## Rattus norvegicus Mitochondrial amidoxime reducing component 2 (Mtarc2)

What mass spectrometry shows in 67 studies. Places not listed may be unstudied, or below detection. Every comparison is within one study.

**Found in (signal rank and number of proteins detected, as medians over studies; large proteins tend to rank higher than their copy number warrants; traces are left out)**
- kidney tubules; rank 250 of 5900 (1 study)
- submandibular gland; rank 360 of 4700 (1 study)
- glomerulus; rank 570 of 6200 (1 study)
- medial prefrontal cortex; rank 490 of 4500 (1 study)
- kidney; rank 580 of 4000 (6 studies, 370 to 700)
- liver; rank 560 of 3000 (12 studies, middle half 450 to 700)
- NR8383 cells; rank 890 of 6000 (1 study)
- primary hepatocytes; rank 540 of 2200 (1 study)
- nucleus accumbens; rank 1000 of 5900 (2 studies, 600 to 1400)
- biotube graft; rank 520 of 1600 (1 study)
- cerebral cortex; rank 900 of 3900 (1 study)
- heart left ventricle; rank 910 of 3400 (3 studies, 850 to 2000)
- testis; rank 890 of 3000 (4 studies, 740 to 980)
- trigeminal ganglion; rank 1200 of 4800 (1 study)
- lateral septum; rank 1100 of 3800 (1 study)
- prostate; rank 1100 of 3900 (1 study)
- hippocampus; rank 1200 of 4200 (8 studies, middle half 830 to 1700)
- INS-1 832/13 cells; rank 1100 of 3200 (1 study)
- atrial cardiomyocytes; rank 1300 of 4400 (1 study)
- spinal cord; rank 1500 of 5500 (4 studies, 890 to 4900)
- brain; rank 1100 of 3200 (6 studies, 880 to 2200)
- heart; rank 1300 of 4000 (7 studies, 660 to 1600)
- neocortex; rank 1200 of 3300 (1 study)
- oligodendrocyte precursor cells; rank 1200 of 3400 (1 study)
- frontal cortex; rank 1700 of 5800 (2 studies, 1100 to 2400)
- lung; rank 1900 of 5100 (3 studies, 1400 to 2000)
- bone marrow mesenchymal stromal cells; rank 2300 of 7300 (1 study)
- cardiomyocytes; rank 2000 of 5500 (1 study)
- spleen; rank 1500 of 2600 (1 study)
- medial amygdala; rank 1900 of 4500 (1 study)
- skeletal muscle; rank 1500 of 2600 (2 studies, 1200 to 1800)
- neurointermediate lobe of pituitary; rank 2500 of 7000 (1 study)
- ovary; rank 1500 of 2400 (1 study)
- RCS cells; rank 2000 of 3400 (1 study)
- astrocytes; rank 2100 of 3700 (1 study)
- cerebellar white matter; rank 2500 of 4900 (1 study)
- cerebellum molecular layer; rank 2900 of 5100 (1 study)
- INS-1 cells; rank 3000 of 5000 (1 study)
- cortical neurons; rank 3100 of 4700 (1 study)
- INS-1E cells; rank 4700 of 10000 (1 study)
- cultured neuronal cells; rank 4000 of 6300 (1 study)

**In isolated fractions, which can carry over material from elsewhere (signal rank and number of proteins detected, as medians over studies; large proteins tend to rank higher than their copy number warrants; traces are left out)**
- kidney, mitochondria; rank 140 of 810 (1 study)
- frontal cortex, synaptosomes; rank 530 of 6700 (1 study)
- liver, microsomes; rank 890 of 5400 (1 study)
- hippocampus, synaptoneurosomes; rank 910 of 3800 (1 study)
- INS-1E cells, membranes; rank 2800 of 9300 (1 study)

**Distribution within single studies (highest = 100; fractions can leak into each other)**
- kidney 100, liver 84, brain 47, testis 44, down to spleen 13
- kidney 100, testis 46, lung 17, skeletal muscle 16
- tumor cell spheroids 100, microvascular fragment spheroids 62, angiotumoroids 46
- fractions of INS-1E cells: membranes 100, nucleus 72, whole 41

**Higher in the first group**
- 6 days of differentiation vs undifferentiated, in primary oligodendrocyte precursor cells from neonatal rat cortex, differentiated in culture: 3.3x (n=2)

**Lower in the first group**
- angiotumoroid (tumor cells plus microvascular fragments) vs tumor cell spheroid, in angiotumoroids of primary rat breast tumor cells co-cultured with adipose-derived microvascular fragments in low-attachment culture vs spheroids of primary rat breast tumor cells grown in low-attachment culture: 2.2x (n=4)

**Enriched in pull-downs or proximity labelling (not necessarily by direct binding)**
- UV crosslinking vs no UV, after pacSph labelling, in streptavidin pull-downs of pacSph-labelled sphingolipid-protein complexes from Sgpl1-knockout rat Ins1E cells: 3x (n=4, technical repeats)

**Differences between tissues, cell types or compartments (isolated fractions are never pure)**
- brain vs liver, in Rattus norvegicus: 1.6x lower (n=3)
- membrane fraction vs total lysate, in Rattus norvegicus INS-1E cells: 1.8x higher (n=3)
- nucleus vs total lysate, in Rattus norvegicus INS-1E cells: 1.7x higher (n=3)
- kidney vs lung, in Rattus norvegicus: 7.6x higher (n=8, technical repeats)
- tubules vs glomeruli, after ex vivo perifusion, in Rattus norvegicus: 3.4x higher (n=3)
- lung vs kidney, in Rattus norvegicus: 6.3x lower (n=4)
- skeletal muscle vs liver, both fresh frozen, in Rattus norvegicus: 12x lower (n=4)
- leg muscle vs kidney, in Rattus norvegicus: 5.6x lower (n=4)
- testis vs liver, both fresh frozen, in Rattus norvegicus: 2.4x lower (n=4)
- testis vs kidney, in Rattus norvegicus: 2.1x lower (n=4)